## T-complex protein 1 subunit zeta (LOC123129049), Triticum aestivum

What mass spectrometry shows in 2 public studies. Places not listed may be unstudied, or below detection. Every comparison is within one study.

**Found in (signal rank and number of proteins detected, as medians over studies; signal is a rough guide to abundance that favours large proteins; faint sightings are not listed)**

leaf	rank 400 of 4100 (1 study)
root	rank 1800 of 6100 (1 study)

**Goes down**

drought (20% PEG-6000, 8 days) vs control [leaves of hydroponically grown wheat seedlings (cultivar Leningradskaya 6)]: 1.4x (n=3)